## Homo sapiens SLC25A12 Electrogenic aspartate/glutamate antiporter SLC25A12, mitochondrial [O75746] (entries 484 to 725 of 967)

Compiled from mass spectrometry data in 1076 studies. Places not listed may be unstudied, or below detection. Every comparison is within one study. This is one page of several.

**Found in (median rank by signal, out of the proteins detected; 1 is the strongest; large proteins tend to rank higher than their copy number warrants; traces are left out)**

  ovarian carcinoma  no. 2100 of 4400 (1 study)
  LOUCY cells  no. 1900 of 3600 (1 study)
  aortic valve  no. 1900 of 3800 (1 study)
  monocyte-derived macrophages  no. 2400 of 5700 (7 studies, 1700 to 3900)
  HaCaT cells (Homo sapiens with Human alphaherpesvirus 1)  no. 2400 of 5800 (1 study)
  bronchial epithelial cells  no. 2100 of 4600 (2 studies, 920 to 3300)
  OKF6/TERT1 cells  no. 2000 of 4100 (1 study)
  lung endothelial cells  no. 2900 of 8500 (1 study)
  U251 cells  no. 2300 of 5400 (3 studies, 820 to 2500)
  peripheral blood leukocytes  no. 2000 of 4100 (1 study)
  endothelial cells  no. 2100 of 4300 (1 study)
  A-498 cells  no. 2700 of 7400 (1 study)
  HT-29 cells  no. 3000 of 9100 (3 studies, 2500 to 3000)
  granulosa cells  no. 2200 of 4600 (3 studies, 2000 to 3900)
  Panc 10.05 cells  no. 2400 of 5500 (1 study)
  epithelium overlying fibroblastic foci  no. 1600 of 2500 (1 study)
  skull  no. 2100 of 4200 (2 studies, 1900 to 2200)
  LX-2 cells  no. 2700 of 7300 (2 studies, 1300 to 4200)
  pancreatic ductal adenocarcinoma xenograft (Homo sapiens with Mus musculus)  no. 1700 of 2800 (1 study)
  BLM cells  no. 2800 of 7700 (1 study)
  PC-3 and PC-3M cells  no. 1600 of 2600 (1 study)
  kidney endothelial cells  no. 3000 of 8500 (1 study)
  cardiac fibroblasts  no. 1800 of 3200 (2 studies, 1200 to 2400)
  3D bone model  no. 1900 of 3300 (1 study)
  tonsil  no. 1900 of 3600 (2 studies, 1400 to 2500)
  BJ-5ta cells  no. 2600 of 6400 (1 study)
  WI-38 cells  no. 1600 of 2500 (1 study)
  head and neck squamous cell carcinoma tumor  no. 3100 of 9200 (1 study)
  gastric cancer cell lines  no. 2800 of 7500 (1 study)
  liver endothelial cells  no. 3000 of 8400 (1 study)
  22Rv1 cells  no. 2500 of 6000 (5 studies, 1500 to 4100)
  cartilage chondrocytes  no. 1800 of 3100 (1 study)
  HCT-15 cells  no. 2400 of 5400 (1 study)
  CD34+ hematopoietic stem/progenitor cells  no. 2700 of 7000 (1 study)
  143B cells  no. 2200 of 4500 (1 study)
  low-grade serous ovarian carcinoma cell lines  no. 2400 of 5500 (1 study)
  Caco-2 cells  no. 2800 of 7100 (2 studies, 2200 to 3300)
  prostate  no. 1700 of 2500 (3 studies, 1500 to 1800)
  SCC-25 cells  no. 1900 of 3300 (1 study)
  induced pluripotent stem cells  no. 2900 of 7800 (11 studies, middle half 1600 to 3400)
  umbilical vein endothelial cells  no. 2600 of 5900 (3 studies, 1300 to 4500)
  glioma stem cells  no. 2800 of 7000 (3 studies, 1600 to 2900)
  SK-OV-3 cells  no. 2300 of 4800 (3 studies, 1800 to 3200)
  iPSC-derived astrocytes (Homo sapiens with JC polyomavirus)  no. 2900 of 7600 (1 study)
  subcutaneous adipose tissue  no. 2300 of 4800 (2 studies, 1400 to 3200)
  placental villi (Homo sapiens with Zika virus)  no. 1900 of 3200 (1 study)
  HPNE cells  no. 2400 of 4900 (1 study)
  OCI-AML3 cells  no. 2400 of 5200 (2 studies, 2300 to 2600)
  meibomian gland carcinoma cells  no. 2100 of 3800 (1 study)
  naive pluripotent stem cells  no. 2200 of 4300 (1 study)
  HepAD38 cells  no. 2300 of 4400 (1 study)
  platelets  no. 2000 of 3500 (3 studies, 1600 to 2200)
  CCRF-CEM cells  no. 2100 of 3600 (1 study)
  LS174T cells  no. 2600 of 6000 (1 study)
  bone marrow plasma cells  no. 2400 of 4900 (2 studies, 1300 to 3500)
  LM3 cells  no. 2500 of 5300 (1 study)
  OMM2.5 cells  no. 2000 of 3400 (1 study)
  cardiac endothelial cells  no. 3200 of 8400 (1 study)
  Huh1 cells  no. 2600 of 5900 (2 studies, 1200 to 4000)
  MFM223 and MDA-MB-231 cells  no. 2900 of 6900 (1 study)
  A549 cells (Homo sapiens with Severe acute respiratory syndrome coronavirus 2)  no. 2700 of 6000 (2 studies, 2200 to 3100)
  Huh7 cells  no. 2900 of 7300 (6 studies, 1300 to 5400)
  PL-21 cells  no. 2600 of 5700 (1 study)
  adipose-derived stem cells  no. 1900 of 3100 (1 study)
  vertebra  no. 2600 of 5700 (1 study)
  451Lu cells  no. 2200 of 4000 (1 study)
  NCI-H660 cells  no. 3400 of 9500 (1 study)
  OCI cells  no. 1900 of 2900 (1 study)
  THP-1 macrophages  no. 2600 of 5600 (3 studies, 1400 to 3700)
  aortic endothelial cells  no. 3200 of 8600 (1 study)
  ES-2 cells  no. 2400 of 4800 (1 study)
  HEL92.1.7 cells  no. 2700 of 5800 (1 study)
  NCI-H292 cells  no. 2700 of 6000 (1 study)
  HFFF-TERT fibroblasts (Homo sapiens with human cytomegalovirus)  no. 2700 of 5800 (1 study)
  HEK293T cells (Homo sapiens with Severe acute respiratory syndrome coronavirus 2)  no. 2600 of 5200 (1 study)
  embryonic stem cells  no. 3200 of 8100 (4 studies, 3100 to 4200)
  A375 cells  no. 2800 of 6200 (9 studies, middle half 2500 to 3200)
  A549 cells (Homo sapiens with Influenza A virus)  no. 3000 of 7100 (4 studies, 1400 to 3700)
  MUTZ-3 cells  no. 2300 of 4200 (1 study)
  MO3.13 cells  no. 2000 of 3100 (1 study)
  PLB-985 cells  no. 2700 of 5900 (1 study)
  blood neutrophils  no. 2500 of 4800 (2 studies, 2200 to 2700)
  brain endothelial cells  no. 3300 of 8500 (1 study)
  C-28/I2 cells  no. 2200 of 3800 (1 study)
  myotubes  no. 2200 of 3700 (2 studies, 1700 to 2600)
  SK-N-BE(2) cells (Homo sapiens with Human alphaherpesvirus 3)  no. 2700 of 5600 (1 study)
  MM.1S cells  no. 2700 of 5600 (6 studies, 2200 to 4000)
  Ishikawa cells  no. 2700 of 5400 (2 studies, 2200 to 3100)
  SH-SY5Y cells  no. 3300 of 8400 (9 studies, middle half 1100 to 4000)
  NCI-H838 cells  no. 2100 of 3100 (1 study)
  ALL-SIL cells  no. 2100 of 3300 (1 study)
  293T cells  no. 3200 of 7600 (1 study)
  MOLT-16 cells  no. 2100 of 3400 (1 study)
  HPAF-II cells  no. 2600 of 4900 (1 study)
  JeKo-1 cells  no. 2800 of 5500 (1 study)
  frontal lobe  no. 2000 of 3000 (1 study)
  placental villi  no. 2100 of 3200 (1 study)
  neuroepithelial stem cells  no. 2100 of 3200 (1 study)
  HEK293A cells  no. 2500 of 4400 (1 study)
  293T cells (Homo sapiens with Severe acute respiratory syndrome coronavirus 2)  no. 3300 of 7600 (1 study)
  P12-ICHIKAWA cells  no. 2200 of 3300 (1 study)
  skull bone marrow  no. 2500 of 4300 (1 study)
  Kasumi-1 cells  no. 2700 of 5200 (2 studies, 2700 to 2800)
  SK-HEP-1 cells  no. 2300 of 3600 (1 study)
  EOL-1 cells  no. 2900 of 5900 (1 study)
  MOLM-13 cells  no. 2900 of 5800 (3 studies, 1400 to 3400)
  ML-2 cells  no. 2900 of 5800 (1 study)
  A549-ACE2 cells (Homo sapiens with Severe acute respiratory syndrome coronavirus 2)  no. 3000 of 6000 (2 studies, 2600 to 3300)
  exocrine pancreas  no. 2900 of 5800 (2 studies)
  skin-derived mast cells  no. 2500 of 4100 (1 study)
  C3A cells  no. 2300 of 3400 (1 study)
  A549-ACE2 cells  no. 3000 of 6000 (2 studies, 2700 to 3300)
  IMR-90 cells  no. 3400 of 7500 (1 study)
  N/TERT keratinocytes  no. 2700 of 4700 (1 study)
  pelvis  no. 2900 of 5400 (1 study)
  RPE1 cells  no. 2800 of 5100 (2 studies, 2000 to 3500)
  OCI-AML2 cells  no. 2800 of 5200 (2 studies, 2300 to 3300)
  SK-N-SH cells (Homo sapiens with Severe acute respiratory syndrome coronavirus 2)  no. 2700 of 4600 (1 study)
  HPB-ALL cells  no. 2200 of 3200 (1 study)
  THP-1 cells  no. 3100 of 6100 (9 studies, middle half 1500 to 3300)
  NT2-D1 cells  no. 2700 of 4800 (1 study)
  VL-17A cells  no. 3100 of 6100 (1 study)
  KBM-7 cells  no. 3400 of 7500 (1 study)
  SiHa cells (Homo sapiens with Human papillomavirus type 16)  no. 2500 of 3900 (1 study)
  RS4;11 cells  no. 3000 of 5800 (1 study)
  foreskin fibroblasts  no. 2800 of 5100 (2 studies, 1800 to 3800)
  HCC1937 cells  no. 2500 of 4100 (1 study)
  MD55A3 cells  no. 3500 of 7700 (1 study)
  SKOV3-IP1 cells  no. 3200 of 6300 (1 study)
  SK-MEL-239 cells  no. 2700 of 4700 (1 study)
  BxPC-3 cells  no. 2300 of 3300 (1 study)
  lentoid bodies  no. 3700 of 8700 (1 study)
  Mono-Mac-6 cells  no. 3100 of 6000 (1 study)
  OCI-AML5 cells  no. 3100 of 5900 (1 study)
  choroid plexus organoids  no. 3200 of 6300 (1 study)
  ACHN cells  no. 2400 of 3400 (1 study)
  pancreatic duct-like organoids  no. 2600 of 4200 (1 study)
  OVCAR-8 cells  no. 3300 of 6600 (1 study)
  MV4-11 cells  no. 3400 of 7000 (4 studies, 3000 to 4000)
  mesenchymal stem cells  no. 2800 of 4800 (4 studies, 680 to 5100)
  AC16 cells  no. 3300 of 6500 (2 studies, 3200 to 3400)
  coronary artery endothelial cells  no. 2600 of 3900 (2 studies, 2100 to 3000)
  embryoid bodies  no. 4000 of 9500 (1 study)
  MM6 cells  no. 3100 of 5900 (1 study)
  NCI-H1568 cells  no. 3500 of 7200 (1 study)
  GP2d cells  no. 3200 of 6200 (1 study)
  CaOV3 cells  no. 3000 of 5000 (1 study)
  MCF7 cells  no. 3400 of 6400 (15 studies, middle half 2500 to 3500)
  iPSC-derived myoblasts  no. 3200 of 5700 (1 study)
  LPS141 cells  no. 3400 of 6600 (1 study)
  DU145 cells  no. 3400 of 6200 (2 studies, 3100 to 3600)
  mature monocyte-derived dendritic cells  no. 2600 of 3800 (1 study)
  A549-ACE2 cells (Homo sapiens with Severe acute respiratory syndrome-related coronavirus)  no. 3200 of 5700 (1 study)
  trophectoderm-like cells  no. 4000 of 8600 (1 study)
  H441 cells  no. 3800 of 7700 (2 studies, 3500 to 4100)
  SK-N-BE(2)-C cells  no. 3000 of 4700 (1 study)
  monocyte-derived mature dendritic cells  no. 2700 of 3900 (1 study)
  colon organoids  no. 3800 of 7500 (1 study)
  A1847 cells  no. 2900 of 4400 (1 study)
  EBC-1 cells  no. 3700 of 7100 (1 study)
  Caco-2 cells (Homo sapiens with Severe acute respiratory syndrome coronavirus 2)  no. 3500 of 6300 (2 studies, 3400 to 3600)
  MCF7 and T47D cells  no. 3800 of 7400 (1 study)
  mesangial cells  no. 3700 of 6800 (1 study)
  metastatic pancreatic ductal adenocarcinoma tumor  no. 3700 of 7000 (1 study)
  pelvis bone marrow  no. 3300 of 5500 (1 study)
  OECM-1 cells  no. 3600 of 6700 (1 study)
  kidney organoids  no. 2900 of 4200 (1 study)
  OPM-2 cells  no. 4000 of 8100 (1 study)
  SK-MEL-2 cells  no. 3600 of 6600 (1 study)
  jejunal mucosa  no. 3600 of 6400 (1 study)
  A375R cells  no. 3400 of 5600 (1 study)
  HPAC cells  no. 3500 of 6100 (1 study)
  T-REx-293 cells  no. 3800 of 7100 (2 studies, 3600 to 4000)
  jejunal enterocytes  no. 3600 of 6200 (1 study)
  HBEC3-KT cells  no. 3100 of 4600 (1 study)
  RCC4 cells  no. 3700 of 6300 (1 study)
  LP-1 cells  no. 4200 of 8100 (1 study)
  Hep3B2.1-7 cells  no. 3800 of 6600 (1 study)
  UT-7 cells  no. 3600 of 5900 (1 study)
  Ewing sarcoma cells  no. 4100 of 7300 (1 study)
  jejunal enteroids  no. 3900 of 6700 (1 study)
  neutrophils  no. 3400 of 5000 (1 study)
  bronchial epithelial cells (Homo sapiens with Severe acute respiratory syndrome coronavirus 2)  no. 3600 of 5400 (1 study)
  intestinal epithelial cell monolayers  no. 3700 of 5500 (1 study)
  stem cell-derived cerebral organoids  no. 3700 of 5600 (1 study)
  vertebra bone marrow  no. 3800 of 5400 (1 study)
  QBI-293 cells  no. 4300 of 7000 (1 study)
  enteroids  no. 4200 of 6300 (1 study)
  iPSC-derived midbrain progenitor cells  no. 4500 of 6700 (1 study)
  Huh7 cells (Homo sapiens with MERS coronavirus)  no. 4600 of 6900 (1 study)
  Flp-In 293 cells  no. 4900 of 7700 (1 study)
  LM2 cells  no. 5000 of 7400 (1 study)
  Huh7 cells (Homo sapiens with Severe acute respiratory syndrome coronavirus 2)  no. 5200 of 7600 (1 study)
  SW1463 cells  no. 5800 of 8600 (1 study)

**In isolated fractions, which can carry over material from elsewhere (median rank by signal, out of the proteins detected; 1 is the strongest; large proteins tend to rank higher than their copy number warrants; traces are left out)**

  angular gyrus, Sarkosyl-soluble fraction  no. 17 of 4000 (1 study)
  cerebral cortex, synaptoneurosomes  no. 89 of 5400 (1 study)
  skeletal muscle, mitochondria-enriched fraction  no. 43 of 1100 (1 study)
  substantia nigra, synaptosomes  no. 48 of 1100 (1 study)
  substantia nigra pars compacta, neuromelanin granules  no. 91 of 1200 (1 study)
  myeloma cell lines, cell surface  no. 85 of 850 (1 study)
  angular gyrus, sarkosyl-insoluble fraction  no. 250 of 7500 (1 study)
  HCT116 cells, mitochondria  no. 170 of 2700 (1 study)
  spinal cord, synaptoneurosomes  no. 250 of 5500 (1 study)
  cerebral cortex, sarkosyl-insoluble fraction  no. 150 of 1800 (1 study)
  fetal cortex cerebroids, insoluble extracellular matrix fraction  no. 190 of 2500 (1 study)
  middle frontal gyrus, membranes  no. 160 of 1700 (1 study)
  parietal cortex, extracellular matrix  no. 94 of 590 (1 study)
  brain white matter, myelin  no. 270 of 4600 (1 study)
  cerebral cortex, synaptosomes  no. 130 of 840 (1 study)
  lung adenocarcinoma cell lines, membranes  no. 210 of 2200 (1 study)
  cerebral cortex, insoluble fraction  no. 160 of 1200 (1 study)
  cerebral cortex, microvessels  no. 380 of 6100 (1 study)
  retinal pigment epithelium, mitochondria-enriched fraction  no. 330 of 4100 (1 study)
  liver, RIPA-soluble fraction  no. 250 of 2200 (1 study)
  ARH-77 cells, cell surface  no. 270 of 2500 (1 study)
  brain microvessels, microvessels  no. 220 of 1600 (1 study)
  L363 cells, cell surface  no. 300 of 3000 (1 study)
  U2OS cells, mitochondria  no. 260 of 2100 (1 study)
  SK-BR-3 cells, membranes  no. 290 of 2500 (1 study)
  kidney tubulointerstitium, cellular fraction  no. 270 of 2000 (1 study)
  glomerulus, cellular fraction  no. 290 of 2300 (1 study)
  EBV B lymphoblastoid cells, cell surface  no. 350 of 2700 (1 study)
  skin, amyloid fibril extract  no. 290 of 1900 (1 study)
  B-ALL cell lines, cell surface  no. 190 of 750 (1 study)
  RPMI 8226 cells, cell surface  no. 380 of 2900 (2 studies, 340 to 430)
  frontal cortex, extracellular matrix  no. 220 of 900 (1 study)
  AMO-1 cells, cell surface  no. 430 of 3000 (2 studies, 320 to 540)
  NCI-H358 tumoroids, extracellular matrix extract  no. 400 of 2500 (1 study)
  BEL-1 cells, cell surface  no. 380 of 2300 (1 study)
  brain, extracellular matrix  no. 280 of 1200 (1 study)
  trophectoderm stem cells, nanovesicles  no. 370 of 2100 (1 study)
  fetal cortex cerebroids, soluble ECM fraction  no. 470 of 2800 (1 study)
  SH-SY5Y cells, mitochondria  no. 490 of 3000 (1 study)
  U2OS cells, mitochondrial membranes  no. 560 of 3600 (1 study)
  umbilical vein endothelial cells, mitochondria  no. 500 of 2900 (1 study)
  RS4;11 cells, cell surface  no. 480 of 2600 (1 study)
  HCT116 cells, nucleus  no. 650 of 4700 (1 study)
  BV-173 cells, cell surface  no. 480 of 2500 (1 study)
  PNT2 cells, membranes  no. 540 of 3000 (1 study)
  substantia nigra, neuromelanin granules  no. 410 of 1800 (1 study)
  rhabdomyosarcoma cells, membranes  no. 660 of 4500 (1 study)
  umbilical vein endothelial cells, mitochondria (Homo sapiens with Acinetobacter baumannii)  no. 510 of 2600 (1 study)